Immunoglobulin heavy variable 2-26 (IGHV2-26), Homo sapiens [A0A0B4J1V2]

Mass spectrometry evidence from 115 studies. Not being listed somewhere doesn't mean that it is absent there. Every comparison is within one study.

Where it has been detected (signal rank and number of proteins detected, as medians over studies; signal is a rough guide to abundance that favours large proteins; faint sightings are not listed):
  drain fluid: #240 of 1500 (1 study)
  follicular fluid: #200 of 980 (1 study)
  surgical drain fluid: #280 of 1700 (1 study)
  blood plasma (Homo sapiens with Severe acute respiratory syndrome coronavirus 2): #140 of 290 (1 study)
  blood serum: #170 of 400 (18 studies, middle half 150 to 190)
  blood plasma: #170 of 370 (43 studies, middle half 150 to 200)
  synovial fluid: #260 of 490 (1 study)
  aqueous humor: #340 of 780 (5 studies, 190 to 420)
  cerebrospinal fluid: #390 of 1000 (9 studies, middle half 380 to 540)
  feces: #310 of 610 (1 study)
  tear fluid: #650 of 2700 (6 studies, 280 to 1700)
  amniotic fluid: #560 of 1700 (2 studies, 500 to 620)
  sputum: #350 of 530 (1 study)
  skull: #960 of 3300 (1 study)
  thoracic aorta: #2000 of 6800 (1 study)
  sonicate fluid: #1300 of 2700 (1 study)
  breast: #980 of 1400 (1 study)
  urine: #1200 of 2100 (2 studies, 1200 to 1300)
  meninges: #1700 of 3100 (1 study)
  aortic valve: #2000 of 3800 (1 study)
  bronchoalveolar lavage fluid: #2500 of 4600 (1 study)
  pleura: #2900 of 5500 (1 study)
  myocardium: #3600 of 6000 (1 study)
  skin: #3400 of 5200 (1 study)
  melanoma: #4700 of 7300 (1 study)
  metastatic pancreatic ductal adenocarcinoma tumor: #4600 of 7000 (1 study)
  ovarian tumor: #5000 of 7700 (2 studies, 3900 to 6100)
  colorectal tumor: #5900 of 10000 (1 study)
  head and neck squamous cell carcinoma tumor: #6000 of 9200 (1 study)

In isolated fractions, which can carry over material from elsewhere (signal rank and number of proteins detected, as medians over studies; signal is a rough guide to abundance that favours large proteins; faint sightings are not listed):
  blood plasma, extracellular vesicles: #220 of 810 (4 studies, 190 to 270)
  blood plasma, depleted of abundant proteins: #590 of 2600 (4 studies, 320 to 920)

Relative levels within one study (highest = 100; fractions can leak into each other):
  fractions of blood plasma: extracellular vesicles 100, whole 28

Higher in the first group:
  blood plasma from adult human patients with a rare dermatological genetic disease vs blood plasma from adult human control patients; rare dermatological genetic disease patients vs control patients: 3.2× (n=5)
  serum from mothers in a mother-infant cohort; 3 months postpartum vs third trimester of pregnancy: 1.7× (n=22)
  serum from infants in a mother-infant cohort; 12 months of age vs 3 months of age: 1.8× (n=22)
  extracellular vesicles isolated from human serum; prevalent tuberculosis vs controls: 1.5× (n=16)
  blood serum from people; active pulmonary tuberculosis vs healthy controls: 2.8× (n=10)
  left ventricular myocardium of adult women; non-peripartum cardiomyopathy vs healthy donors: 2.7× (n=4)
  tissue-engineered human veins; reconditioning with whole blood vs decellularized: 3.4× (n=15)

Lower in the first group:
  large extracellular vesicles isolated from blood plasma of healthy adults; 7 days storage vs immediate processing, citrate tube: quantified only in Citrate 0 d (n=3)

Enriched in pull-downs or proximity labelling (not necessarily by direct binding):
  Strep-Tactin pull-downs from pooled human blood plasma; streptolysin O pull-down vs GFP alone, undiluted plasma: quantified only in SLO undiluted (n=3, technical repeats)

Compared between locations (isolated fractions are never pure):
  Homo sapiens ascites; EV-rich SEC fraction vs bulk protein SEC fraction: 29× lower (n=12)